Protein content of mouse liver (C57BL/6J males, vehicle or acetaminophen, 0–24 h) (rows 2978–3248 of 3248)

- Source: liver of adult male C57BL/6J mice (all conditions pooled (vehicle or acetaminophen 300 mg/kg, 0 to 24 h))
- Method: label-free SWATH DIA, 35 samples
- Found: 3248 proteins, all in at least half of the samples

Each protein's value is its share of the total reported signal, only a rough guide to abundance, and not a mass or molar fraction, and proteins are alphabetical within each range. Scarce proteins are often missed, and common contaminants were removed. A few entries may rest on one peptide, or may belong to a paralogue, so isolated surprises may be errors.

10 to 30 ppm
- Abhd16a
- Abhd5
- Acot7
- Ado
- Akt2
- Aldh16a1
- Ankrd13d
- Ap2s1
- Ap3s1
- Aprt
- Aqr
- Arih2
- Armc1
- Armt1
- Arpc4
- Asap2
- Asns
- Atp6v0a1
- B830017H08Rik
- Banf1
- Bco1
- Bola2
- Ca14
- Capn1
- Casp7
- Cd34
- Cdc123
- Cdkn2aip
- Cfhr4
- Clasp2
- Cobl
- Cog7
- Colgalt1
- Cops6
- Coro1c
- Cpn1
- Ctif
- Ctr9
- Cyp20a1
- Cyp2b19
- Cyp4a32
- Cyp4b1
- Dcps
- Ddx39b
- Dock3
- Dpp8
- Dynll2
- Ears2
- Eif3d
- Emc10
- Emc3
- Erlin1
- Esrra
- Exosc10
- Fam234a
- Fam91a1
- Fam98a
- Fbxo22
- Fgl1
- Flii
- Flot2
- Fmo2
- Fmr1
- Fth1
- Ganc
- Gas2
- Gfer
- Glyr1
- Gmds
- Gna11
- Gopc
- H2ac4/H2ac6/H2ac7/…
- Heatr1
- Hmbs
- Iba57
- Igtp
- Il16
- Inpp4a
- Itsn2
- Khsrp
- Kif2a
- Klkb1
- Lama4
- Lamp2
- Lars2
- Ldlr
- Lss
- Lyar
- Mapre1
- Mcu
- Mecp2
- Memo1
- Metap2
- Mrpl45
- Mrpl49
- Mrps11
- Mrps23
- Mrps27
- Mtss1
- Mup18/Mup17/Mup6/…
- Mvk
- Mypn/Palld
- Naaladl2
- Nae1
- Ndufaf7
- Nectin2
- Nfu1
- Nhp2
- Nifk
- Nmral1
- Nucks1
- Nup50
- Osbpl1a
- Parp12
- Parva
- Pdxdc1
- Pgap1
- Phkg2
- Pik3r1
- Pla2g12b
- Plcb3
- Plcg2
- Poglut3
- Ppip5k2
- Ppp2r5d
- Pqbp1
- Ptpn3
- Ptprf
- Pycr3
- Rab2a
- Rab43
- Rab9a
- Rac2
- Rae1
- Rnaset2a/Rnaset2b
- Rpap3
- Safb2
- Sar1a
- Saysd1
- Scarb1
- Sdc4
- Sdf4
- Selenoi
- Serpinb1a
- Skic2
- Slc4a1ap
- Slirp
- Smarca5
- Smpd4
- Snrnp40
- Sqle
- Srp14
- Srsf2
- St6gal1
- Stat2
- Stk4
- Stom
- Sult1b1
- Sumo3
- Tex264
- Tha1
- Thbs1
- Timm50
- Tmbim6
- Tmem177
- Tnc
- Tnpo1
- Tnpo3
- Tpcn2
- Trabd
- Trit1
- Ttc39c
- Ufc1
- Uros
- Vbp1
- Vps35l
- Vps50
- Washc1
- Xrn1
- Zbtb21
- Zfp952
- Zfyve1

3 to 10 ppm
- Abi1
- Acox3
- Acsl3
- Adck5
- Afg3l1
- Agfg1
- Agt
- Angel2
- Apoo
- Arrb1
- Atp6v1g1
- Bcs1l
- C2cd2l
- C4bpa
- C6
- Cd2ap
- Cd82
- Cdk5rap3
- Cebpa
- Commd4
- Crip1
- Cstf1
- Cyp4f14
- Cyp4f16
- Ddx17
- Efhd2
- Eng
- Eps15
- Erp27
- Exoc4
- Exosc2
- Fpgs
- Gvin1
- Hacd3
- Hdgf
- Heatr5a
- Lancl2
- Lyn
- Mfn1
- Mitd1
- Mocs2
- Mocs3
- Mrps16
- Ncstn
- Ndor1
- Nid2
- Nr3c1
- Nt5c
- Pdcd5
- Phf3
- Pigs
- Pik3ap1
- Pin4
- Pnpla8
- Poldip3
- Ppp1r10
- Ppp1r2
- Psmb10
- Pyurf
- Rabac1
- Rad21
- Rcor1
- Rhog
- Rnf114
- Rnps1
- Rpl14
- Rps15
- Rsl1d1
- Rufy1
- Selenot
- Serhl
- Serpina6
- Slc35d1
- Slco1a4
- Smad1/Smad5
- Snx1
- Ssbp1
- Ssrp1
- Stk24
- Tex2
- Uba6
- Usp10
- Usp39
- Vars2
- Vps26a
- Vps8

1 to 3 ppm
- Cant1
- Lrrc8a
- Nostrin